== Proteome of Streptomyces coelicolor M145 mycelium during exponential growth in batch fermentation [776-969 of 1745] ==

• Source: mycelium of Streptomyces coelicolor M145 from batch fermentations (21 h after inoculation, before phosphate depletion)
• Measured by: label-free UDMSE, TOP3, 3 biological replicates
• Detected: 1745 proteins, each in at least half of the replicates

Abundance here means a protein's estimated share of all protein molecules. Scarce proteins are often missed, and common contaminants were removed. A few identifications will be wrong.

putative large membrane protein (SCO3289): 0.024%; Ribosomal RNA small subunit methyltransferase G (rsmG): 0.024%; putative integral membrane protein (SCO2196): 0.024%; SsrA-binding protein (smpB): 0.024%; putative glycerol-3-phosphate dehydrogenase (SCO1661): 0.024%; putative cytochrome biogenesis related protein (SCO4475): 0.024%; Acetylornithine aminotransferase (argD): 0.024%; Glycine dehydrogenase (decarboxylating) (gcvP): 0.024%; putative ATPase (SCO1726): 0.024%; putative aminotransferase (SCO5655): 0.024%; 6,7-dimethyl-8-ribityllumazine synthase (ribH): 0.024%; Acetyl-coenzyme A synthetase (acsA): 0.024%; putative acetyltransferase (SCO0222): 0.024%; Uncharacterized protein (SCO1907): 0.024%; putative ABC transporter ATP-binding subunit (SCO3147): 0.024%; Cysteine--tRNA ligase (cysS): 0.024%; SAM-dependent methyltransferase (SCO5589): 0.024%; FAD-binding FR-type domain-containing protein (SCO1623): 0.024%; Elongation factor 4 (lepA): 0.024%; putative GntR-family regulatory protein. (SCO1417): 0.024%; putative transcriptional regulator (SCO4059): 0.024%; HTH tetR-type domain-containing protein (SCO1917): 0.024%; putative Hit-family protein. (SCO2548): 0.023%; putative DNA-binding protein (SCO0233): 0.023%; putative deoR-family transcriptional regulator (SCO3198): 0.023%; putative protoporphyrinogen oxidase (SCO6041): 0.023%; NAD(+) diphosphatase (SCO5186): 0.023%; putative secreted protein (SCO6225): 0.023%; putative dihydrolipoamide acyltransferase component (SCO3815): 0.023%; Uncharacterized N-acetyltransferase SCO2625 (SCO2625): 0.023%.
Winged helix DNA-binding domain-containing protein (SCO6192): 0.023%; putative aminotransferase (SCO1546): 0.023%; probable riboflavin kinase (FAD synthetase) (SCO5711): 0.023%; putative zinc-containing dehydrogenase (SCO0179): 0.023%; putative aldolase (SCO0852): 0.023%; putative lipoprotein (SCO4885): 0.023%; Uncharacterized protein (SCO4254): 0.023%; Putative regulatory protein FmdB zinc ribbon domain-containing protein (SCO3187): 0.023%, seen in 2 of 3; putative partitioning or sporulation protein (SCO1772): 0.023%; putative peptidase (SCO5185): 0.023%; NIF system FeS cluster assembly NifU N-terminal domain-containing protein (SCO1920): 0.022%; probable transcriptional repressor protein (SCO6008): 0.022%; Glycoside hydrolase family 65 protein (SCO0616): 0.022%; putative integral membrane protein. (SCO7536): 0.022%; putative hydrolytic protein (SCO4258): 0.022%; putative lipoprotein (SCO5686): 0.022%; putative secreted hydrolase (SCO1968): 0.022%; two component system response regulator (SCO3226): 0.022%; Hydrolase (SCO3960): 0.022%; putative LacI-family transcriptional regulator. (SCO2753): 0.022%; putative aminoacylase (SCO6487): 0.022%; Endonuclease/exonuclease/phosphatase domain-containing protein (SCO6176): 0.022%; putative integral membrane protein (SCO2366): 0.022%; 4-hydroxy-tetrahydrodipicolinate reductase (dapB): 0.022%; putative thiolase (SCO3079): 0.022%; N-acetyltransferase domain-containing protein (SCO6446): 0.022%; putative aldehyde dehydrogenase (SCO1204): 0.022%; Aromatic amino acid aminotransferase (pat): 0.022%; putative phosphatase (SCO1666): 0.022%; (R)-citramalate synthase (cimA): 0.022%.
putative transcriptional regulator (SCO1839): 0.022%; putative phytoene synthase (SCO0187): 0.022%; Isopentenyl-diphosphate Delta-isomerase (idi): 0.022%; Alanine racemase N-terminal domain-containing protein (SCO3903): 0.022%; putative large ATP-binding protein (SCO3372): 0.021%; protein-serine/threonine phosphatase (SCO5040): 0.021%; putative oxidoreductase (SCO2397): 0.021%; putative glycohydrolase (SCO1766): 0.021%; Prokaryotic ubiquitin-like protein Pup (pup): 0.021%; SAM-dependent methyltransferase (SCO6606): 0.021%; putative aldehyde dehydrogenase (SCO1871): 0.021%; Diacetylchitobiose binding protein NgcE (ngcE): 0.021%; cytochrome C heme-binding subunit (SCO2150): 0.021%; putative protease (putative secreted protein) (SCO3977): 0.021%; glyceraldehyde-3-phosphate dehydrogenase (SCO7040): 0.021%; glycine betaine transport system permease protein (SCO1620): 0.021%; putative ligase (SCO1212): 0.021%; Orotate phosphoribosyltransferase (pyrE): 0.021%; putative 1-phosphofructokinase (SCO3197): 0.021%; putative ATP-binding protein (SCO5169): 0.021%; putative ATP/GTP-binding protein (SCO7466): 0.021%; TerD domain-containing protein (SCO5195): 0.021%; Adenine phosphoribosyltransferase (apt): 0.021%; conserved hypothetical protein (SCO5079): 0.021%, seen in 2 of 3; putative secreted protein (SCO6198): 0.02%; propionyl-CoA carboxylase complex B subunit (SCO4926): 0.02%; Probable allantoicase (alc): 0.02%; hypothetical protein (SCO5291): 0.02%; putative ketoreductase (SCO7147): 0.02%; Hydrolase (SCO3950): 0.02%.
3_4-dihydroxy-2-butanone 4-phosphate synthase (SCO1441): 0.02%, seen in 2 of 3; putative oxidoreductase (SCO4594): 0.02%; Galactokinase (galK): 0.02%; Nucleotide-binding protein SCO1952 (SCO1952): 0.02%; AAA family ATPase (SCO1024): 0.02%; DUF5655 domain-containing protein (SCO6841): 0.02%; Serine/threonine-protein kinase AfsK (afsK): 0.02%; putative integral membrane protein SCJ12.13c (SCO0201): 0.02%; acyl-CoA dehydrogenase (SCO2774): 0.02%; tRNA-specific 2-thiouridylase MnmA (mnmA): 0.02%; putative dehydrogenase (SCO5510): 0.02%; WYL domain-containing protein (SCO1636): 0.02%; Chorismate dehydratase (mqnA): 0.02%; Protein RecA (recA): 0.02%; putative esterase (SCO7057): 0.02%; Glucose-6-phosphate isomerase 2 (pgi2): 0.02%; putative oxidoreductase (SCO7655): 0.02%; putative tetR-family transcriptional regulator (SCO0302): 0.02%; Glutamyl-tRNA reductase (hemA): 0.019%; Bifunctional F420 biosynthesis protein FbiB (fbiB): 0.019%; putative membrane protein (SCO4732): 0.019%; conserved ATP/GTP binding protein (SCO1506): 0.019%; Fructose-1,6-bisphosphatase (SCO5047): 0.019%; putative acetyltransferase (SCO1563): 0.019%; putative membrane protein (SCO4584): 0.019%; putative oxidoreductase (SCO3298): 0.019%; 3-oxoadipate enol-lactone hydrolase/4- carboxymuconolactone decarboxylase (SCO6339): 0.019%; putative tetR-family transcriptional regulator (SCO5296): 0.019%, seen in 2 of 3; HTH cro/C1-type domain-containing protein (SCO3421): 0.019%; Thioredoxin 1 (trxA): 0.019%.
putative secreted protein (SCO1860): 0.019%; Uncharacterized protein (SCO2384): 0.019%; putative aminopeptidase (SCO2018): 0.019%; Lantibiotic dehydratase (SCO0269): 0.019%; tetracenomycin C efflux protein (SCO2373): 0.019%; Transcriptional regulatory protein CutR (cutR): 0.019%; Putative membrane protein ActII-3 (actII-3): 0.019%; Formamidopyrimidine-DNA glycosylase (mutM): 0.019%; putative riboflavin synthase (SCO1443): 0.019%; Peptide methionine sulfoxide reductase MsrA (msrA): 0.019%; putative secreted penicillin-binding protein (SCO3847): 0.019%; ABC transport protein_ ATP-binding subunit (SCO4075): 0.019%; SEC-C domain-containing protein (SCO2855): 0.019%; Conserved hypothetical membrane protein (SCO3967): 0.018%; putative glycerol dehydrogenase (SCO6754): 0.018%; Transcription regulator PadR N-terminal domain-containing protein (SCO5264): 0.018%; putative hydrolase (SCO0740): 0.018%; Acetate kinase (ackA): 0.018%; YDG domain-containing protein (SCO5333): 0.018%; putative oxidoreductase (SCO7654): 0.018%; Molecular chaperone Hsp90 (SCO4331): 0.018%; putative transferase (SCO0731): 0.018%; diaminopimelate decarboxylase (SCO5353): 0.018%; putative regulatory protein (SCO3857): 0.018%; putative membrane protein (SCO5128): 0.018%; betaine aldehyde dehydrogenase (SCO4828): 0.018%; Polyphosphate kinase (ppk): 0.018%; possible binding-protein-dependent transport lipoprotein. (SCO7399): 0.018%; 3-phosphoshikimate 1-carboxyvinyltransferase 1 (aroA1): 0.018%; putative penicillin-binding protein (SCO5039): 0.018%.
5_10-methylenetetrahydrofolate reductase (SCO2103): 0.018%; putative acyl-CoA dehydrogenase (SCO3800): 0.018%; DAGKc domain-containing protein (SCO5241): 0.018%, seen in 2 of 3; SalK (SCO6745): 0.018%; NADP-specific glutamate dehydrogenase (SCO4683): 0.018%; Phosphatase SCO2771 (SCO2771): 0.018%; putative secreted protein (SCO5728): 0.018%; putative two-component system response regulator (SCO3013): 0.018%; putative gntR-family transcriptional regulator (SCO2182): 0.018%; Nitroreductase family deazaflavin-dependent oxidoreductase (SCO0775): 0.018%; DUF5063 domain-containing protein (SCO3617): 0.018%; 1,4-dihydroxy-6-naphtoate synthase (mqnD): 0.018%; Radical SAM core domain-containing protein (SCO6766): 0.017%; cob(I)alamin adenosyltransferase (EC 2.5.1.17) (SCO1851): 0.017%; putative transferase (SCO3545): 0.017%; Probable transcriptional regulatory protein SCO1521 (SCO1521): 0.017%; putative regulatory protein (SCO4677): 0.017%; Transposase (SCO2311): 0.017%; putative substrate binding protein (SCO6451): 0.017%; CobQ/CobB/MinD/ParA nucleotide binding domain-containing protein (SCO5717): 0.017%; Phosphate import ATP-binding protein PstB (pstB): 0.017%; putative calcium binding protein (SCO4411): 0.017%; Unknown Entry (SCO5464): 0.017%; putative secreted protein. (SCO2570): 0.017%; acetyl-coa acetyltransferase (thiolase) (SCO6027): 0.017%; putative uroporphyrin-III methyltransferase (SCO1553): 0.017%; putative ATP binding protein (SCO4026): 0.017%; putative lipoprotein (SCO0996): 0.017%; putative secreted protein (SCO4471): 0.017%; Histidinol-phosphate aminotransferase (hisC): 0.017%.
Methionyl-tRNA formyltransferase (fmt): 0.017%; Diaminopimelate epimerase (dapF): 0.017%; Uncharacterized protein (SCO4994): 0.017%; putative secreted solute-binding protein (SCO3667): 0.017%; putative integral membrane protein (SCO1507): 0.017%; ribonucleotide-diphosphate reductase small chain (SCO5225): 0.017%; phosphoribosylaminoimidazole carboxylase ATPase subunit PurK (SCO3060): 0.017%; putative ABC transporter ATP-binding component (SCO6758): 0.017%; putative iron-siderophore uptake system ATP- binding component (SCO1785): 0.017%; dCTP deaminase, dUMP-forming (dcd): 0.017%; putative integral membrane protein (SCO4915): 0.017%; putative secreted protein (SCO6224): 0.017%; putative two-component system response regulator (SCO4596): 0.017%; acyl-CoA dehydrogenase (SCO3051): 0.017%.